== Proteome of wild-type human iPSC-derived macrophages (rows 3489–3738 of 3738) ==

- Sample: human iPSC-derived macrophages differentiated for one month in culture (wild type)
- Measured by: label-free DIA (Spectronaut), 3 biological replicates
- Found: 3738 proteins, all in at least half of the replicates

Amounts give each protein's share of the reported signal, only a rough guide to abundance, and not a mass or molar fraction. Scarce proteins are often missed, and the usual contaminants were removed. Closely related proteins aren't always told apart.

Rank	Gene name	Description	Amount (ppm)	Found in
3489	TMF1	TATA element modulatory factor	12	3/3
3490	PARG	Poly(ADP-ribose) glycohydrolase	12	3/3
3491	SMG8	Nonsense-mediated mRNA decay factor SMG8	12	3/3
3492	QRSL1	Glutamyl-tRNA(Gln) amidotransferase subunit A, mitochondrial	12	3/3
3493	ASPSCR1	Tether containing UBX domain for GLUT4	12	3/3
3494	RAVER1	Ribonucleoprotein PTB-binding 1	12	3/3
3495	TRAPPC8	Trafficking protein particle complex subunit 8	12	3/3
3496	POP1	Ribonucleases P/MRP protein subunit POP1	12	3/3
3497	HEXIM1	Protein HEXIM1	12	3/3
3498	GOSR2	Golgi SNAP receptor complex member 2	12	3/3
3499	PNKP	Bifunctional polynucleotide phosphatase/kinase	12	3/3
3500	KIF23	Kinesin-like protein KIF23	12	3/3
3501	PARVA	Alpha-parvin	12	3/3
3502	PDCD4	Programmed cell death protein 4	12	3/3
3503	KDM1A	Lysine-specific histone demethylase 1A	12	3/3
3504	PPP6R2	Serine/threonine-protein phosphatase 6 regulatory subunit 2	12	3/3
3505	CFDP1	Craniofacial development protein 1	12	3/3
3506	MINK1	Misshapen-like kinase 1	12	3/3
3507	WDR12	Ribosome biogenesis protein WDR12	12	3/3
3508	SCRN2	Secernin-2	12	3/3
3509	SLC25A10	Mitochondrial dicarboxylate carrier	12	3/3
3510	ZFYVE19	Abscission/NoCut checkpoint regulator	12	2/3
3511	OTUD6B	Deubiquitinase OTUD6B	12	3/3
3512	NUP214	Nuclear pore complex protein Nup214	12	3/3
3513	DTNBP1	Dysbindin	12	3/3
3514	ZFR	Zinc finger RNA-binding protein	12	3/3
3515	HEATR5B	HEAT repeat-containing protein 5B	12	3/3
3516	LARP4	La-related protein 4	11	3/3
3517	BIN1	Myc box-dependent-interacting protein 1	11	3/3
3518	DPY30	Protein dpy-30 homolog	11	3/3
3519	S100P	Protein S100-P	11	3/3
3520	SCOC	Short coiled-coil protein	11	3/3
3521	DNM3	Dynamin-3	11	3/3
3522	PRPF38B	Pre-mRNA-splicing factor 38B	11	3/3
3523	SIRT3	NAD-dependent protein deacetylase sirtuin-3, mitochondrial	11	3/3
3524	DDX41	Probable ATP-dependent RNA helicase DDX41	11	3/3
3525	ATE1	Arginyl-tRNA--protein transferase 1	11	3/3
3526	RABEP2	Rab GTPase-binding effector protein 2	11	3/3
3527	GLMN	Glomulin	11	3/3
3528	RASA4B/RASA4	Ras GTPase-activating protein 4B	11	3/3
3529	MYO1B	Unconventional myosin-Ib	11	3/3
3530	CUL3	Cullin-3	11	3/3
3531	TIA1	Cytotoxic granule associated RNA binding protein TIA1	11	3/3
3532	GOPC	Golgi-associated PDZ and coiled-coil motif-containing protein	11	3/3
3533	DNAJB6	DnaJ homolog subfamily B member 6	11	3/3
3534	TSC2	Tuberin	11	3/3
3535	NFKB1	Nuclear factor NF-kappa-B p105 subunit	11	3/3
3536	RUFY3	Protein RUFY3	11	3/3
3537	SPIRE1	Protein spire homolog 1	11	3/3
3538	RASAL3	RAS protein activator like-3	11	3/3
3539	RAMAC	RNA guanine-N7 methyltransferase activating subunit	11	2/3
3540	ADAP1	Arf-GAP with dual PH domain-containing protein 1	11	3/3
3541	CMBL	Carboxymethylenebutenolidase homolog	11	3/3
3542	PPP4R1	Serine/threonine-protein phosphatase 4 regulatory subunit 1	11	3/3
3543	UBE2O	(E3-independent) E2 ubiquitin-conjugating enzyme	11	3/3
3544	MCM3	DNA replication licensing factor MCM3	11	3/3
3545	TAPT1	Transmembrane anterior posterior transformation protein 1 homolog	11	3/3
3546	AMFR	E3 ubiquitin-protein ligase AMFR	11	3/3
3547	NOC2L	Nucleolar complex protein 2 homolog	11	3/3
3548	CDC73	Parafibromin	11	3/3
3549	TBL1XR1	F-box-like/WD repeat-containing protein TBL1XR1	11	3/3
3550	HTATSF1	17S U2 SnRNP complex component HTATSF1	11	3/3
3551	DTNA	Dystrobrevin alpha	11	2/3
3552	NIPSNAP3A	Protein NipSnap homolog 3A	11	3/3
3553	ASL	Argininosuccinate lyase	11	3/3
3554	PSME4	Proteasome activator complex subunit 4	11	3/3
3555	ARL6IP4	ADP-ribosylation factor-like protein 6-interacting protein 4	11	3/3
3556	TBC1D2B	TBC1 domain family member 2B	11	3/3
3557	SLC9A1	Sodium/hydrogen exchanger 1	10	3/3
3558	OXSM	3-oxoacyl-[acyl-carrier-protein] synthase, mitochondrial	10	3/3
3559	SGSH	N-sulphoglucosamine sulphohydrolase	10	3/3
3560	IRF9	Interferon regulatory factor 9	10	3/3
3561	SYMPK	Symplekin	10	3/3
3562	MRPL14	Large ribosomal subunit protein uL14m	10	3/3
3563	PPP3R1	Calcineurin subunit B type 1	10	3/3
3564	UBE4B	Ubiquitin conjugation factor E4 B	10	3/3
3565	ANKMY2	Ankyrin repeat and MYND domain-containing protein 2	10	3/3
3566	ARHGAP26	Rho GTPase-activating protein 26	10	3/3
3567	ELP2	Elongator complex protein 2	10	3/3
3568	VNN1	Pantetheinase	10	3/3
3569	CLIP4	CAP-Gly domain-containing linker protein 4	10	3/3
3570	SPTLC2	Serine palmitoyltransferase 2	10	3/3
3571	EPX	Eosinophil peroxidase	10	3/3
3572	DOCK11	Dedicator of cytokinesis protein 11	10	3/3
3573	LIMD1	LIM domain-containing protein 1	9.9	3/3
3574	DDX54	ATP-dependent RNA helicase DDX54	9.9	3/3
3575	CRTC2	CREB-regulated transcription coactivator 2	9.9	3/3
3576	IFIT1	Antiviral innate immune response effector IFIT1	9.9	3/3
3577	NKIRAS2	NF-kappa-B inhibitor-interacting Ras-like protein 2	9.9	3/3
3578	EXOSC9	Exosome complex component RRP45	9.9	3/3
3579	GATAD2A	Transcriptional repressor p66-alpha	9.9	3/3
3580	CBX5	Chromobox protein homolog 5	9.8	3/3
3581	ABAT	4-aminobutyrate aminotransferase, mitochondrial	9.8	3/3
3582	RBM22	Pre-mRNA-splicing factor RBM22	9.8	2/3
3583	GAMT	Guanidinoacetate N-methyltransferase	9.8	3/3
3584	TSC1	Hamartin	9.8	3/3
3585	LRBA	Lipopolysaccharide-responsive and beige-like anchor protein	9.8	3/3
3586	LSG1	Large subunit GTPase 1 homolog	9.7	2/3
3587	NT5C	5'(3')-deoxyribonucleotidase, cytosolic type	9.7	2/3
3588	TRIP11	Thyroid receptor-interacting protein 11	9.7	3/3
3589	WDR6	tRNA (34-2'-O)-methyltransferase regulator WDR6	9.7	3/3
3590	UBE3C	Ubiquitin-protein ligase E3C	9.7	3/3
3591	GTPBP4	GTP-binding protein 4	9.7	3/3
3592	DBN1	Drebrin	9.6	3/3
3593	HMGB2	High mobility group protein B2	9.6	3/3
3594	DEF6	Differentially expressed in FDCP 6 homolog	9.6	3/3
3595	WARS2	Tryptophan--tRNA ligase, mitochondrial	9.6	3/3
3596	MCRIP2	MAPK regulated corepressor interacting protein 2	9.6	3/3
3597	BECN1	Beclin-1	9.2	3/3
3598	SMYD5	Protein-lysine N-trimethyltransferase SMYD5	9.2	2/3
3599	AFG2A	ATPase family gene 2 protein homolog A	9.2	3/3
3600	FAM114A1	Protein NOXP20	9.1	3/3
3601	GGPS1	Geranylgeranyl pyrophosphate synthase	9.1	3/3
3602	APPL2	DCC-interacting protein 13-beta	9	3/3
3603	GOLGA4	Golgin subfamily A member 4	8.9	3/3
3604	CDK11B/CDK11A	Cyclin-dependent kinase 11B	8.9	3/3
3605	MTR	Methionine synthase	8.9	3/3
3606	MORC3	MORC family CW-type zinc finger protein 3	8.8	3/3
3607	ELOA	Elongin-A	8.7	3/3
3608	CCDC88B	Coiled-coil domain-containing protein 88B	8.7	3/3
3609	PDS5A	Sister chromatid cohesion protein PDS5 homolog A	8.7	3/3
3610	PWP2	Periodic tryptophan protein 2 homolog	8.7	3/3
3611	TNFAIP8	Tumor necrosis factor alpha-induced protein 8	8.7	3/3
3612	ARRDC1	Arrestin domain-containing protein 1	8.7	2/3
3613	S100A13	Protein S100-A13	8.7	3/3
3614	RAB43	Ras-related protein Rab-43	8.6	3/3
3615	TBL3	Transducin beta-like protein 3	8.6	3/3
3616	RBM10	RNA-binding protein 10	8.6	3/3
3617	BAG5	BAG family molecular chaperone regulator 5	8.6	3/3
3618	MTM1	Myotubularin	8.6	3/3
3619	LRRC8C	Volume-regulated anion channel subunit LRRC8C	8.5	2/3
3620	RILP	Rab-interacting lysosomal protein	8.5	3/3
3621	NAPB	Beta-soluble NSF attachment protein	8.5	3/3
3622	APAF1	Apoptotic protease-activating factor 1	8.4	3/3
3623	ERI3	ERI1 exoribonuclease 3	8.4	2/3
3624	DHX38	Pre-mRNA-splicing factor ATP-dependent RNA helicase PRP16	8.3	3/3
3625	APP	Amyloid-beta precursor protein	8.2	3/3
3626	NOP9	Nucleolar protein 9	8.2	3/3
3627	EXOSC10	Exosome complex component 10	8.2	3/3
3628	MGME1	Mitochondrial genome maintenance exonuclease 1	8.1	2/3
3629	PAG1	Phosphoprotein associated with glycosphingolipid-enriched microdomains 1	8.1	3/3
3630	ATRN	Attractin	8.1	3/3
3631	CLASP1	CLIP-associating protein 1	8.1	3/3
3632	SAP30BP	SAP30-binding protein	8.1	3/3
3633	ADAM17	Disintegrin and metalloproteinase domain-containing protein 17	8.1	2/3
3634	FRMD8	FERM domain-containing protein 8	8	2/3
3635	TCEAL4	Transcription elongation factor A protein-like 4	8	3/3
3636	NSUN4	5-cytosine rRNA methyltransferase NSUN4	8	3/3
3637	EXOC6	Exocyst complex component 6	8	3/3
3638	RILPL1	RILP-like protein 1	8	3/3
3639	VAMP4	Vesicle-associated membrane protein 4	8	3/3
3640	TTC27	Tetratricopeptide repeat protein 27	7.9	3/3
3641	RNF20	E3 ubiquitin-protein ligase BRE1A	7.9	3/3
3642	TRIM38	E3 ubiquitin-protein ligase TRIM38	7.8	3/3
3643	ANAPC7	Anaphase-promoting complex subunit 7	7.8	3/3
3644	UBXN7	UBX domain-containing protein 7	7.6	2/3
3645	RBM27	RNA-binding protein 27	7.6	3/3
3646	PTGFRN	Prostaglandin F2 receptor negative regulator	7.6	3/3
3647	CNOT3	CCR4-NOT transcription complex subunit 3	7.5	3/3
3648	CD48	CD48 antigen	7.5	3/3
3649	COMMD1	COMM domain-containing protein 1	7.5	3/3
3650	BIRC6	Dual E2 ubiquitin-conjugating enzyme/E3 ubiquitin-protein ligase BIRC6	7.5	3/3
3651	ARIH2	E3 ubiquitin-protein ligase ARIH2	7.5	3/3
3652	CRLF3	Cytokine receptor-like factor 3	7.4	3/3
3653	KCMF1	E3 ubiquitin-protein ligase KCMF1	7.4	3/3
3654	THOC3	THO complex subunit 3	7.3	3/3
3655	QRICH1	Transcriptional regulator QRICH1	7.3	3/3
3656	ANKRD28	Serine/threonine-protein phosphatase 6 regulatory ankyrin repeat subunit A	7.3	2/3
3657	L3HYPDH	Trans-3-hydroxy-L-proline dehydratase	7.2	3/3
3658	FAM107B	Protein FAM107B	7.2	3/3
3659	FNBP1	Formin-binding protein 1	7.2	3/3
3660	SSH3	Protein phosphatase Slingshot homolog 3	7.1	3/3
3661	SUN2	SUN domain-containing protein 2	7.1	3/3
3662	YY1	Transcriptional repressor protein YY1	7.1	2/3
3663	MAOB	Amine oxidase [flavin-containing] B	7.1	3/3
3664	MTCL2	Microtubule cross-linking factor 2	7	3/3
3665	BACC1	BPTF-associated chromatin complex component 1	7	2/3
3666	UTP15	U3 small nucleolar RNA-associated protein 15 homolog	7	3/3
3667	MAP3K7	Mitogen-activated protein kinase kinase kinase 7	7	3/3
3668	GRK6	G protein-coupled receptor kinase 6	7	2/3
3669	REPS2	RalBP1-associated Eps domain-containing protein 2	7	3/3
3670	ACYP1	Acylphosphatase-1	6.8	3/3
3671	VCPIP1	Deubiquitinating protein VCPIP1	6.7	3/3
3672	TBCK	TBC domain-containing protein kinase-like protein	6.7	2/3
3673	CNOT10	CCR4-NOT transcription complex subunit 10	6.6	3/3
3674	CUX1	Homeobox protein cut-like 1	6.6	3/3
3675	CPNE2	Copine-2	6.5	3/3
3676	NT5DC2	5'-nucleotidase domain-containing protein 2	6.5	3/3
3677	PI4KB	Phosphatidylinositol 4-kinase beta	6.4	3/3
3678	STAB1	Stabilin-1	6.4	2/3
3679	MARK3	MAP/microtubule affinity-regulating kinase 3	6.3	3/3
3680	PHAX	Phosphorylated adapter RNA export protein	6.3	3/3
3681	ZNF330	Zinc finger protein 330	6.3	3/3
3682	INTS3	Integrator complex subunit 3	6.3	3/3
3683	UBL7	Ubiquitin-like protein 7	6.1	2/3
3684	RBM15	RNA-binding protein 15	6.1	3/3
3685	RPS6KA4	Ribosomal protein S6 kinase alpha-4	6.1	2/3
3686	DDX56	Probable ATP-dependent RNA helicase DDX56	6	3/3
3687	PAPOLA	Poly(A) polymerase alpha	5.9	2/3
3688	PLCG1	1-phosphatidylinositol 4,5-bisphosphate phosphodiesterase gamma-1	5.9	2/3
3689	MAD1L1	Mitotic spindle assembly checkpoint protein MAD1	5.9	3/3
3690	MPO	Myeloperoxidase	5.8	2/3
3691	ARMC6	Armadillo repeat-containing protein 6	5.8	2/3
3692	RCOR1	REST corepressor 1	5.8	3/3
3693	DCUN1D5	DCN1-like protein 5	5.8	3/3
3694	EIF1	Eukaryotic translation initiation factor 1	5.7	3/3
3695	ZNF638	Zinc finger protein 638	5.7	3/3
3696	TNIK	TRAF2 and NCK-interacting protein kinase	5.6	2/3
3697	CD99L2	CD99 antigen-like protein 2	5.5	3/3
3698	VPS37B	Vacuolar protein sorting-associated protein 37B	5.5	3/3
3699	AARSD1	Alanyl-tRNA editing protein Aarsd1	5.4	2/3
3700	ACSS2	Acetyl-coenzyme A synthetase, cytoplasmic	5.4	2/3
3701	HOMER1	Homer protein homolog 1	5.4	3/3
3702	IDS	Iduronate 2-sulfatase	5.3	2/3
3703	RNF126	E3 ubiquitin-protein ligase RNF126	5.3	2/3
3704	COQ8B	Atypical kinase COQ8B, mitochondrial	5.3	2/3
3705	UXT	Protein UXT	5.3	2/3
3706	PRP4K	Serine/threonine-protein kinase PRP4 homolog	5.3	2/3
3707	NXF1	Nuclear RNA export factor 1	5.3	2/3
3708	PPP4R3A	Serine/threonine-protein phosphatase 4 regulatory subunit 3A	5.2	3/3
3709	NDE1	Nuclear distribution protein nudE homolog 1	5.2	3/3
3710	MYCBP2	E3 ubiquitin-protein ligase MYCBP2	5.2	3/3
3711	IRF2BP2	Interferon regulatory factor 2-binding protein 2	5.1	3/3
3712	ZC3H11A	Zinc finger CCCH domain-containing protein 11A	5.1	3/3
3713	SLFN11	Schlafen family member 11	4.9	2/3
3714	SURF6	Surfeit locus protein 6	4.8	3/3
3715	ARID1A	AT-rich interactive domain-containing protein 1A	4.7	2/3
3716	TAB2	TGF-beta-activated kinase 1 and MAP3K7-binding protein 2	4.7	2/3
3717	XAB2	Pre-mRNA-splicing factor SYF1	4.7	2/3
3718	DNAAF5	Dynein axonemal assembly factor 5	4.7	2/3
3719	SPATS2L	SPATS2-like protein	4.6	3/3
3720	CD163	Scavenger receptor cysteine-rich type 1 protein M130	4.6	2/3
3721	MRFAP1	MORF4 family-associated protein 1	4.5	2/3
3722	ZC3H18	Zinc finger CCCH domain-containing protein 18	4.5	3/3
3723	PVR	Poliovirus receptor	4.4	2/3
3724	INPP1	Inositol polyphosphate 1-phosphatase	4.4	2/3
3725	NOLC1	Nucleolar and coiled-body phosphoprotein 1	4.4	2/3
3726	EIF4E2	Eukaryotic translation initiation factor 4E type 2	4.3	2/3
3727	COL1A2	Collagen alpha-2(I) chain	4.2	2/3
3728	WDR55	WD repeat-containing protein 55	4.1	2/3
3729	SLC4A7	Sodium bicarbonate cotransporter 3	4.1	2/3
3730	WAPL	Wings apart-like protein homolog	3.9	3/3
3731	NCK2	Cytoplasmic protein NCK2	3.7	2/3
3732	YTHDF1	YTH domain-containing family protein 1	3.4	2/3
3733	ASMTL	Probable bifunctional dTTP/UTP pyrophosphatase/methyltransferase protein	3.4	2/3
3734	GAN	Gigaxonin	2.9	2/3
3735	PPP1R3D	Protein phosphatase 1 regulatory subunit 3D	2.8	2/3
3736	ZC3H4	Zinc finger CCCH domain-containing protein 4	2.8	2/3
3737	PCID2	PCI domain-containing protein 2	2.5	2/3
3738	LUC7L	Putative RNA-binding protein Luc7-like 1	2.2	3/3